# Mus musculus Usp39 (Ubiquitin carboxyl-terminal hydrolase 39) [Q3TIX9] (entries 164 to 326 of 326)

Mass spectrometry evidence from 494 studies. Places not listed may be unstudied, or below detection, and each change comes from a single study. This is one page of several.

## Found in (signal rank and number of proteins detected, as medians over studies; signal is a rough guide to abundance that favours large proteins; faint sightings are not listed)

• astrocytes; rank 2600 of 6800 (2 studies, 2300 to 2900)
• Hoxb8-derived neutrophils; rank 2000 of 3900 (1 study)
• osteoclasts; rank 1900 of 3400 (1 study)
• right atrium; rank 2400 of 5500 (2 studies, 1800 to 2900)
• alveolar type 2 cells; rank 2000 of 3700 (1 study)
• fetal liver HSPCs; rank 2000 of 3800 (1 study)
• NCU10K cells; rank 2000 of 3600 (1 study)
• paw skin; rank 2700 of 6900 (2 studies, 2600 to 2900)
• activated splenocytes; rank 2400 of 5000 (1 study)
• left atrium; rank 2500 of 5300 (2 studies, 1800 to 3100)
• olfactory bulb; rank 2500 of 5200 (2 studies, 2300 to 2600)
• hepatocytes; rank 2900 of 7100 (2 studies, 2300 to 3500)
• large intestine; rank 2900 of 7300 (1 study)
• cortical GFP-negative cells; rank 2200 of 3900 (2 studies, 2000 to 2400)
• 3T3-L1 adipocytes; rank 1900 of 3000 (1 study)
• diaphragm; rank 2700 of 6100 (1 study)
• lung tumor; rank 2500 of 5000 (2 studies, 1800 to 3200)
• bone marrow inflammatory monocytes; rank 2900 of 6700 (1 study)
• peritoneal macrophages; rank 2900 of 6800 (1 study)
• stomach; rank 3100 of 7700 (3 studies, 3000 to 3200)
• ileum; rank 2800 of 6100 (1 study)
• cortical cultures; rank 2300 of 4200 (1 study)
• forebrain excitatory neurons; rank 2400 of 4700 (1 study)
• splenic red pulp macrophages; rank 2900 of 6400 (1 study)
• cerebral cortex; rank 2900 of 6800 (7 studies, 1900 to 4600)
• kidney; rank 2800 of 5900 (16 studies, middle half 2400 to 3000)
• Hoxb8-derived macrophages; rank 2600 of 5100 (2 studies, 2300 to 2800)
• bone marrow-derived dendritic cells; rank 2000 of 3200 (1 study)
• inhibitory forebrain neurons; rank 2300 of 3800 (1 study)
• cecum; rank 2400 of 4200 (1 study)
• Paneth cells; rank 2500 of 4600 (1 study)
• submandibular gland; rank 2200 of 3600 (1 study)
• skin fibroblasts; rank 2800 of 5400 (1 study)
• liver; rank 2900 of 5700 (50 studies, middle half 2600 to 3200)
• small intestine; rank 2900 of 6000 (2 studies, 2900 to 3000)
• proximal colon; rank 2900 of 5900 (1 study)
• gonadal white adipocytes; rank 3300 of 7600 (1 study)
• Paneth cells (Mus musculus with Salmonella enterica); rank 2600 of 4600 (1 study)
• circle of Willis; rank 2400 of 4000 (1 study)
• late 2-cell embryo; rank 2800 of 5200 (2 studies)
• hippocampal neurons; rank 3300 of 7300 (2 studies, 2800 to 3900)
• distal colon; rank 3100 of 6000 (1 study)
• pancreatic cancer organoids; rank 2800 of 5100 (1 study)
• hippocampus; rank 3300 of 6600 (12 studies, middle half 2800 to 4000)
• colon; rank 3200 of 6100 (6 studies, 2100 to 5000)
• ovary; rank 3400 of 6900 (2 studies, 2200 to 4600)
• striatum; rank 3300 of 6500 (3 studies, 3300 to 3400)
• reprogrammed hepatocytes; rank 2500 of 3800 (1 study)
• adipose tissue; rank 3400 of 6500 (1 study)
• subcutaneous white adipose tissue; rank 3600 of 7100 (2 studies, 3500 to 3600)
• right ventricle; rank 3000 of 4900 (3 studies, 2300 to 3400)
• cardiomyocytes; rank 3200 of 5800 (2 studies, 2900 to 3600)
• late 1-cell embryo; rank 3100 of 5200 (2 studies, 3000 to 3200)
• brown adipose tissue; rank 3200 of 5600 (6 studies, 1500 to 4600)
• heart left ventricle; rank 3000 of 5000 (1 study)
• heart; rank 3300 of 5900 (5 studies, 2800 to 4200)
• sublingual gland; rank 2700 of 3900 (1 study)
• primary neurons; rank 4200 of 9200 (1 study)
• quadriceps muscle; rank 2800 of 4000 (1 study)
• pancreatic epithelial cells; rank 3200 of 5400 (1 study)
• tenocytes; rank 3500 of 6200 (1 study)
• thalamus; rank 4100 of 8800 (1 study)
• liver-recruited macrophages; rank 3000 of 4600 (1 study)
• left ventricle; rank 3100 of 4800 (3 studies, 1800 to 3200)
• pericytes; rank 3200 of 5000 (1 study)
• kidney tubules; rank 3700 of 6600 (1 study)
• visceral adipose tissue; rank 3600 of 6300 (2 studies, 2200 to 5000)
• calvarial osteoblasts; rank 3200 of 4800 (1 study)
• sciatic nerve; rank 3800 of 7100 (2 studies, 3400 to 4300)
• nucleus accumbens; rank 3400 of 5400 (1 study)
• intestine; rank 4100 of 7800 (2 studies, 3500 to 4700)
• dorsal root ganglion; rank 4200 of 7900 (3 studies, 3300 to 4200)
• subcutaneous adipose tissue; rank 3800 of 6200 (2 studies, 2500 to 5100)
• thoracic aorta; rank 4300 of 7900 (1 study)
• forearm bone; rank 3900 of 6400 (1 study)
• hypothalamus; rank 4000 of 6700 (4 studies, 3700 to 4600)
• epididymal white adipose tissue; rank 4000 of 6700 (2 studies, 3700 to 4300)
• brain; rank 3800 of 6000 (17 studies, middle half 3000 to 4000)
• skeletal muscle; rank 4200 of 7500 (2 studies, 3700 to 4800)
• midbrain; rank 3500 of 5100 (1 study)
• pelvis; rank 3900 of 6100 (1 study)
• gonadal adipose tissue; rank 4000 of 6400 (1 study)
• prefrontal cortex; rank 4200 of 6200 (1 study)
• femur; rank 4200 of 6200 (1 study)

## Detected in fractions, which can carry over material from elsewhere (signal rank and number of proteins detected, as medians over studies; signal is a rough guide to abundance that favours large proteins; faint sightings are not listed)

• C2C12 cells, nucleus; rank 200 of 5800 (1 study)
• liver, pericentric heterochromatin; rank 170 of 2100 (1 study)
• pachytene/diplotene/diakinesis spermatocytes, chromatin; rank 240 of 2000 (1 study)
• forebrain excitatory neurons, nucleus; rank 250 of 2100 (1 study)
• pluripotent stem cells, chromatin; rank 420 of 5600 (1 study)
• liver, nucleus; rank 340 of 2800 (1 study)
• brain, pericentric heterochromatin; rank 360 of 2800 (1 study)
• embryonic fibroblasts, chromatin gradient fraction 4; rank 310 of 1900 (1 study)
• embryonic stem cells, nuclear extract; rank 430 of 3200 (2 studies, 310 to 540)
• embryonic stem cells, chromatin; rank 480 of 3400 (6 studies, 210 to 690)
• early differentiated embryonic stem cells, chromatin; rank 560 of 4200 (1 study)
• leptotene/zygotene spermatocytes, chromatin; rank 360 of 1700 (1 study)
• brain, nucleus; rank 490 of 3100 (1 study)
• J774 macrophages, light membranes; rank 600 of 3100 (1 study)
• epiblast stem cells, chromatin; rank 750 of 4000 (1 study)
• embryonic stem cells, nucleus; rank 880 of 4200 (3 studies, 640 to 910)
• bone marrow neutrophils, neutrophil extracellular traps; rank 1000 of 4600 (1 study)
• bone marrow, cytoplasm; rank 1300 of 7300 (1 study)
• brain microvessels, microvascular fragments; rank 1600 of 9100 (1 study)
• hepatic stellate cells, membranes; rank 1100 of 3900 (1 study)
• retina, membranes; rank 1200 of 4200 (1 study)
• mesothelial cells, membranes; rank 1600 of 6000 (1 study)
• small intestinal epithelial cells, membranes; rank 1900 of 6400 (1 study)
• bone marrow, membranes; rank 2300 of 8500 (1 study)

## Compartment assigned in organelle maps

• nucleus; liver, RAW264.7 cells
• nucleus, non-chromatin; E14TG2a cells

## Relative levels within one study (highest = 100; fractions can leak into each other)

• blastocyst 100, 8-cell embryo 41, morula 39, late 2-cell embryo 35, down to MII oocytes 23
• microglia 100, cultured microglia 32, BV-2 cells 31
• spleen 100, bone marrow 97, lung 81, large intestine 60, down to heart 27
• paw skin 100, dorsal root ganglion 48, dorsal spinal cord 31, sciatic nerve 31
• fractions of neural stem cells: nucleus 100, cytosol 44, whole 42
• cerebellum 100, olfactory bulb 76, hippocampus 53, frontal cortex 53, down to striatum 45

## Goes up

• 3T3-L1 adipocytes differentiated in culture; Lactobacillus reuteri lysate vs untreated, day 8 of differentiation: 1.8x (n=4)
• blastocysts from C57BL/6J female x PWK/PhJ male mice, cultured in vitro from 8-cell embryos vs full-grown oocytes of C57BL/6J female mice; blastocyst vs full-grown oocyte: 11x (n=2)
• epididymal visceral white adipose tissue of mice; 8 weeks high-fat diet vs 8 weeks regular chow: 3.3x (n=5)
• epididymal visceral white adipose tissue of mice; 4 weeks high-fat diet then 4 weeks chow vs 8 weeks regular chow: 4.4x (n=5)
• kidney of adult mice; unilateral ureteral obstruction vs sham operation: 1.9x (n=5)
• oocyte-like cells (mini-oocytes) induced in culture from mouse embryonic stem cells vs fully grown oocytes collected from ovaries of mice; 4F mini-oocytes (day 21) vs in vivo fully grown oocytes: 4.4x (n=3)
• oocyte-like cells (mini-oocytes) induced in culture from mouse embryonic stem cells vs fully grown oocytes collected from ovaries of mice; 8F mini-oocytes (day 21) vs in vivo fully grown oocytes: 3.4x (n=3)

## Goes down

• primary B cells from mouse lymph nodes; activated vs naive: 1.6x (n=3)
• CD19+ B cells sorted from lymph nodes of adult C57BL/6 mice; LPS and IL-4 (24 h) vs naive: 1.6x (n=3)
• B cells purified from lymph nodes of adult C57BL/6 mice; anti-CD40 + IL-4 (40 h) vs naive: 1.8x (n=3)
• B cells purified from lymph nodes of adult C57BL/6 mice; anti-IgM + anti-CD40 + IL-4 (40 h) vs naive: 1.6x (n=3)
• B cells purified from lymph nodes of adult C57BL/6 mice; anti-IgM + IL-4 (40 h) vs naive: 1.9x (n=3)
• cytoplasmic fraction of bone marrow cells from INR leukemic mice co-cultured with bone marrow endothelial cells; Compound 27 Elovl1 inhibitor (5 days) vs vehicle: 1.6x (n=3)
• livers of adult female mice after 24 h fasting; hepatocyte Tsc1 knockout with RagA GTP vs wild type: 1.3x (n=4)
• cultured primary mouse mast cells; IL-4 vs untreated: 1.5x (n=4)
• cultured primary mouse mast cells; IgE and IL-4 vs untreated: 1.6x (n=4)
• cultured primary mouse mast cells; IL-4 and IL-33 vs untreated: 1.6x (n=4)
• cultured primary mouse mast cells; IgE, IL-4 and IL-33 vs untreated: 1.6x (n=4)
• mouse prostate cancer MPC3 cells; RNF185 shRNA knockdown vs empty pLKO vector control: 1.6x (n=3)
• neocortex lysate of CD-1 mice; P0 vs E17: 1.7x (n=3)
• mouse NIH-3T3 fibroblasts; valinomycin vs vehicle: quantified only in DMSO control (n=3)
• oocytes isolated from mouse ovaries; postnatal day 15 vs day 10: 5.8x (n=6)
• pancreatic islets of female mice; beta-cell Vps41 knockout vs floxed control: 1.7x (n=3)

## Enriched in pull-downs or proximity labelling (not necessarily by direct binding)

• streptavidin pull-downs of EdU-labelled DNA-bound proteins from murine polyomavirus-infected C57 mouse embryonic fibroblasts; EdU pulse vs DMSO control, harvested immediately: 5.3x (n=5)
• streptavidin pull-downs of EdU-labelled DNA-bound proteins from murine polyomavirus-infected C57 mouse embryonic fibroblasts; EdU pulse-chase (2 h) vs DMSO control with 2 h chase: 5.7x (n=5)
• ChIP pull-downs of crosslinked chromatin from mouse liver; TRF2 ChIP vs IgG ChIP: 7.7x (n=4)

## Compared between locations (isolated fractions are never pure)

• Mus musculus; brain capillary fraction vs whole brain lysate: 2.1x higher (n=4)
• Mus musculus; isolated brain endothelial cells vs full brain tissue: 4.3x higher (n=4)
• Mus musculus; cerebellum vs frontal cortex: 1.8x higher (n=8)
• Mus musculus nucleus; oligodendrocyte nuclei vs neuronal nuclei: 3x lower (n=4)
• Mus musculus; dentate gyrus granule cells vs CA pyramidal cells: 2.3x higher (n=2)
• fractions of E14 mouse embryonic stem cells; nuclear extract vs cytosolic fraction: 3.9x higher (n=2)
• Mus musculus nuclear extract; kidney vs liver, ZT7: 1.9x lower (n=3)
• Mus musculus; liver vs brain: 1.6x higher (n=2)
• Mus musculus nuclear extract; lung vs liver, ZT7: 2.3x lower (n=3)
• mouse neural stem cells; nucleus vs whole cell input: 2.4x higher (n=4)
• mouse neural stem cells; nucleus vs cytosol: 2.2x higher (n=4)
• Mus musculus; podocytes vs endothelial cells: 1.6x lower (n=5)
• Mus musculus; outer nuclear layer vs photoreceptor segments, in control mice: 27x higher (n=6)
• Mus musculus T-cell blasts; TIS vs parental cell lysate: 13x lower (n=3)
• Mus musculus T-cell blasts; exosomes vs parental cell lysate: 89x lower (n=3)
• Mus musculus T-cell blasts; exosomes vs parental cell lysate: 6.1x lower (n=3)

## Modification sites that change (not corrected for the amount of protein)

• S46 phosphorylation (Q3TIX9): mouse Ba/F3 cells expressing FLT3-ITD with the insertion in the juxtamembrane domain; quizartinib (24 h) vs untreated: 2.5x higher (n=4)
• S46 phosphorylation (Q3TIX9): cortex of 4-6 week-old mice; TrkC D240A;D242A knock-in vs wild type: 1.5x lower (n=4)
• S81 phosphorylation (Q3TIX9): Erk1-knockout, Erk2-null mouse embryonic stem cells expressing analogue-sensitive Erk2 Q103A and inducible cRAF-ErT2; 4OHT induction of cRAF-ErT2 (2 h) vs non-induced, both with DMSO: 1.8x lower (n=3)
• S81 phosphorylation (UID47057): mouse IB10 embryonic stem cells; 0.1 Gy X-rays vs unirradiated, 0.5 h after irradiation: 1.7x higher (n=6)
• S96 phosphorylation (Q3TIX9): cortex of 4-6 week-old mice; TrkC D240A;D242A knock-in vs wild type: 1.3x higher (n=4)